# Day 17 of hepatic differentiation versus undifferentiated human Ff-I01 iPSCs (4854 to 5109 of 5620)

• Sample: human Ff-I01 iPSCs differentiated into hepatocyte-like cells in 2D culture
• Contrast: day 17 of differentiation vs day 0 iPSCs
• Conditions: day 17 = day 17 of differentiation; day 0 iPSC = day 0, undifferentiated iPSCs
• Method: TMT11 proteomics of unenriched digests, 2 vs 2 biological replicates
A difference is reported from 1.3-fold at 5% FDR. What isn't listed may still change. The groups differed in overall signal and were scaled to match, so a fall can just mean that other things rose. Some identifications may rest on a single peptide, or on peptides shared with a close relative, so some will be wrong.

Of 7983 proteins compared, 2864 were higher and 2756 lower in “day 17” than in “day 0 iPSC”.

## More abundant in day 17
• LIN7C	2.1-fold, 2/2 agree
• SPECC1	2.1-fold, 2/2 agree
• FGFR1OP2	2.1-fold, 2/2 agree
• ZDHHC3	2.1-fold, 2/2 agree
• NRCAM	2.1-fold, 2/2 agree
• ABHD17A	2.1-fold, 2/2 agree
• KBTBD11	2.1-fold, 2/2 agree
• MRPL18	2.1-fold, 2/2 agree
• RINT1	2.1-fold, 2/2 agree
• ZDHHC20	2.1-fold, 2/2 agree
• MRPL24	2.1-fold, 2/2 agree
• TRMT61B	2.1-fold, 2/2 agree
• ELF1	2.1-fold, 2/2 agree
• C14orf2	2.1-fold, 2/2 agree
• THBS1	2.1-fold, 2/2 agree
• FLII	2.1-fold, 2/2 agree
• DNAJC13	2.1-fold, 2/2 agree
• RAB6B	2.1-fold, 2/2 agree
• SORBS3	2.1-fold, 2/2 agree
• EXD2	2.1-fold, 2/2 agree
• MRPS34	2.1-fold, 2/2 agree
• AP2M1	2.1-fold, 2/2 agree
• ITGB1BP1	2.1-fold, 2/2 agree
• ATP6V1B2	2.1-fold, 2/2 agree
• PTCD3	2.1-fold, 2/2 agree
• DAAM1	2.1-fold, 2/2 agree
• MRPL57	2.1-fold, 2/2 agree
• NDUFA8	2-fold, 2/2 agree
• MTX1	2-fold, 2/2 agree
• MRPL45	2-fold, 2/2 agree
• VAT1	2-fold, 2/2 agree
• LLGL1	2-fold, 2/2 agree
• SLC15A4	2-fold, 2/2 agree
• UQCC1	2-fold, 2/2 agree
• RCC1	2-fold, 2/2 agree
• HAS2	2-fold, 2/2 agree
• AFDN	2-fold, 2/2 agree
• CCDC93	2-fold, 2/2 agree
• MRPS22	2-fold, 2/2 agree
• ARHGAP18	2-fold, 2/2 agree
• RHOT1	2-fold, 2/2 agree
• ATP11C	2-fold, 2/2 agree
• DNAJC19	2-fold, 2/2 agree
• PHRF1	2-fold, 2/2 agree
• GCC2	2-fold, 2/2 agree
• GALNT1	2-fold, 2/2 agree
• DOCK6	2-fold, 2/2 agree
• CCDC28A	2-fold, 2/2 agree
• MRPL15	2-fold, 2/2 agree
• MRPS33	2-fold, 2/2 agree
• CASKIN2	2-fold, 2/2 agree
• SARS2	2-fold, 2/2 agree
• OSBPL6	2-fold, 2/2 agree
• MRPL50	2-fold, 2/2 agree
• CCM2	2-fold, 2/2 agree
• HAX1	2-fold, 2/2 agree
• ZBTB34	2-fold, 2/2 agree
• TMOD1	2-fold, 2/2 agree
• AFF4	2-fold, 2/2 agree
• DIDO1	2-fold, 2/2 agree
• VARS2	2-fold, 2/2 agree
• SEPTIN9	2-fold, 2/2 agree
• MRPL11	2-fold, 2/2 agree
• SERPINI1	2-fold, 2/2 agree
• RAB3B	2-fold, 2/2 agree
• FAM169A	2-fold, 2/2 agree
• MFN2	2-fold, 2/2 agree
• INTS12	2-fold, 2/2 agree
• ARFGAP3	2-fold, 2/2 agree
• TTC19	2-fold, 2/2 agree
• AMOTL2	2-fold, 2/2 agree
• CLPB	2-fold, 2/2 agree
• NIT2	2-fold, 2/2 agree
• NUP210	2-fold, 2/2 agree
• MBD1	2-fold, 2/2 agree
• TRMT10C	2-fold, 2/2 agree
• CC2D1A	2-fold, 2/2 agree
• LGALS3BP	2-fold, 2/2 agree
• MRPS7	2-fold, 2/2 agree
• NUCB2	2-fold, 2/2 agree
• TRABD	2-fold, 2/2 agree
• ABLIM1	2-fold, 2/2 agree
• GUSB	2-fold, 2/2 agree
• ZDHHC17	2-fold, 2/2 agree
• AGRN	2-fold, 2/2 agree
• OXNAD1	2-fold, 2/2 agree
• TOMM22	2-fold, 2/2 agree
• LACTB2	2-fold, 2/2 agree
• PAPSS2	2-fold, 2/2 agree
• TFAM	2-fold, 2/2 agree
• COPE	2-fold, 2/2 agree
• ARMCX1	2-fold, 2/2 agree
• ISCA1	2-fold, 2/2 agree
• HARS2	2-fold, 2/2 agree
• VPS39	2-fold, 2/2 agree
• NCBP3	2-fold, 2/2 agree
• CSNK1G3	2-fold, 2/2 agree
• YARS2	2-fold, 2/2 agree
• TMX1	2-fold, 2/2 agree
• ARL5B	1.9-fold, 2/2 agree
• PTPRG	1.9-fold, 2/2 agree
• PAPD4	1.9-fold, 2/2 agree
• WFDC2	1.9-fold, 2/2 agree
• MRPS24	1.9-fold, 2/2 agree
• AGPAT5	1.9-fold, 2/2 agree
• FAT1	1.9-fold, 2/2 agree
• CMAS	1.9-fold, 2/2 agree
• TPM4	1.9-fold, 2/2 agree
• PURB	1.9-fold, 2/2 agree
• QPRT	1.9-fold, 2/2 agree
• MRRF	1.9-fold, 2/2 agree
• MRPL19	1.9-fold, 2/2 agree
• WDR11	1.9-fold, 2/2 agree
• DAP3	1.9-fold, 2/2 agree
• FHIP2B	1.9-fold, 2/2 agree
• PDPR	1.9-fold, 2/2 agree
• RPUSD3	1.9-fold, 2/2 agree
• FMC1	1.9-fold, 2/2 agree
• TRIAP1	1.9-fold, 2/2 agree
• AP1M1	1.9-fold, 2/2 agree
• SNX7	1.9-fold, 2/2 agree
• TOMM40	1.9-fold, 2/2 agree
• RAC3	1.9-fold, 2/2 agree
• ATPAF1	1.9-fold, 2/2 agree
• MRPS5	1.9-fold, 2/2 agree
• SLC25A17	1.9-fold, 2/2 agree
• TAOK3	1.9-fold, 2/2 agree
• ACBD5	1.9-fold, 2/2 agree

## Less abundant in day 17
• AKAP12	1.8-fold, 2/2 agree
• HNRNPK	1.8-fold, 2/2 agree
• FLAD1	1.8-fold, 2/2 agree
• SNX15	1.8-fold, 2/2 agree
• HSPB1	1.8-fold, 2/2 agree
• PSMD7	1.8-fold, 2/2 agree
• RTKN	1.8-fold, 2/2 agree
• PHF10	1.8-fold, 2/2 agree
• KHSRP	1.8-fold, 2/2 agree
• RPS8	1.8-fold, 2/2 agree
• UPF1	1.8-fold, 2/2 agree
• ATRX	1.8-fold, 2/2 agree
• POLR2C	1.8-fold, 2/2 agree
• RPL34	1.8-fold, 2/2 agree
• RBM8A	1.8-fold, 2/2 agree
• PDXK	1.8-fold, 2/2 agree
• MFGE8	1.8-fold, 2/2 agree
• NUP133	1.7-fold, 2/2 agree
• TSSC4	1.7-fold, 2/2 agree
• EIF3C	1.7-fold, 2/2 agree
• GARRE1	1.7-fold, 2/2 agree
• ZNF207	1.7-fold, 2/2 agree
• LARP1	1.7-fold, 2/2 agree
• FIBP	1.7-fold, 2/2 agree
• MED28	1.7-fold, 2/2 agree
• FKBP3	1.7-fold, 2/2 agree
• SIN3A	1.7-fold, 2/2 agree
• PSMC4	1.7-fold, 2/2 agree
• EMG1	1.7-fold, 2/2 agree
• ENAH	1.7-fold, 2/2 agree
• CCDC12	1.7-fold, 2/2 agree
• NOL6	1.7-fold, 2/2 agree
• ARID1A	1.7-fold, 2/2 agree
• SKP1	1.7-fold, 2/2 agree
• DSTN	1.7-fold, 2/2 agree
• CDK9	1.7-fold, 2/2 agree
• PSMD6	1.7-fold, 2/2 agree
• BRCC3	1.7-fold, 2/2 agree
• ABT1	1.7-fold, 2/2 agree
• TSTD1	1.7-fold, 2/2 agree
• EPHB2	1.7-fold, 2/2 agree
• WDR1	1.7-fold, 2/2 agree
• ANKZF1	1.7-fold, 2/2 agree
• MAX	1.7-fold, 2/2 agree
• CCBL1	1.7-fold, 2/2 agree
• SCRN1	1.7-fold, 2/2 agree
• RAD21	1.7-fold, 2/2 agree
• AMPD2	1.7-fold, 2/2 agree
• DHX33	1.7-fold, 2/2 agree
• SMCHD1	1.7-fold, 2/2 agree
• MBD3	1.7-fold, 2/2 agree
• CTH	1.7-fold, 2/2 agree
• EIF2A	1.7-fold, 2/2 agree
• PGM2	1.7-fold, 2/2 agree
• LIMS1	1.7-fold, 2/2 agree
• TCEB1	1.7-fold, 2/2 agree
• SRP14	1.7-fold, 2/2 agree
• SLK	1.7-fold, 2/2 agree
• TERF2IP	1.7-fold, 2/2 agree
• WNK1	1.7-fold, 2/2 agree
• LYAR	1.7-fold, 2/2 agree
• MED16	1.7-fold, 2/2 agree
• TRAPPC3	1.7-fold, 2/2 agree
• VPS8	1.7-fold, 2/2 agree
• SMARCE1	1.7-fold, 2/2 agree
• F8A1	1.7-fold, 2/2 agree
• SLC1A5	1.7-fold, 2/2 agree
• PSMD14	1.7-fold, 2/2 agree
• STK24	1.7-fold, 2/2 agree
• TRIO	1.7-fold, 2/2 agree
• NUP93	1.7-fold, 2/2 agree
• CCDC71L	1.7-fold, 2/2 agree
• SETD3	1.7-fold, 2/2 agree
• WASHC5	1.7-fold, 2/2 agree
• FASTKD2	1.7-fold, 2/2 agree
• CHM	1.7-fold, 2/2 agree
• GTF3C1	1.7-fold, 2/2 agree
• RAMAC	1.7-fold, 2/2 agree
• DDX55	1.7-fold, 2/2 agree
• TMPO	1.7-fold, 2/2 agree
• PRKCI	1.7-fold, 2/2 agree
• ARHGEF2	1.7-fold, 2/2 agree
• NCBP1	1.7-fold, 2/2 agree
• CWC22	1.7-fold, 2/2 agree
• FRG1	1.7-fold, 2/2 agree
• TDRD3	1.7-fold, 2/2 agree
• HSBP1	1.7-fold, 2/2 agree
• TXNRD1	1.7-fold, 2/2 agree
• WDR26	1.7-fold, 2/2 agree
• ZNF462	1.7-fold, 2/2 agree
• AGFG1	1.7-fold, 2/2 agree
• RPL4	1.7-fold, 2/2 agree
• TAF6	1.7-fold, 2/2 agree
• PSME4	1.7-fold, 2/2 agree
• PPP1CC	1.7-fold, 2/2 agree
• CHERP	1.7-fold, 2/2 agree
• ZC3HC1	1.7-fold, 2/2 agree
• TOE1	1.7-fold, 2/2 agree
• SLIRP	1.7-fold, 2/2 agree
• SARS1	1.7-fold, 2/2 agree
• CDKAL1	1.7-fold, 2/2 agree
• BRD4	1.7-fold, 2/2 agree
• RHEB	1.7-fold, 2/2 agree
• DDX10	1.7-fold, 2/2 agree
• PRRC2B	1.7-fold, 2/2 agree
• PRPF38A	1.7-fold, 2/2 agree
• ASCC3	1.7-fold, 2/2 agree
• ACAD8	1.7-fold, 2/2 agree
• BAG5	1.7-fold, 2/2 agree
• DDX1	1.7-fold, 2/2 agree
• STRBP	1.7-fold, 2/2 agree
• ALDH9A1	1.7-fold, 2/2 agree
• TRAPPC11	1.7-fold, 2/2 agree
• EIF2S1	1.7-fold, 2/2 agree
• SF3B2	1.7-fold, 2/2 agree
• EIF4A3	1.7-fold, 2/2 agree
• MRTO4	1.7-fold, 2/2 agree
• CRYM	1.7-fold, 2/2 agree
• GPATCH8	1.7-fold, 2/2 agree
• UBL4A	1.7-fold, 2/2 agree
• MAEA	1.7-fold, 2/2 agree
• ZNF622	1.7-fold, 2/2 agree
• NUP107	1.7-fold, 2/2 agree
• G3BP2	1.7-fold, 2/2 agree
• WWC2	1.7-fold, 2/2 agree
• KCTD3	1.7-fold, 2/2 agree
• MAPK7	1.7-fold, 2/2 agree
• QARS1	1.6-fold, 2/2 agree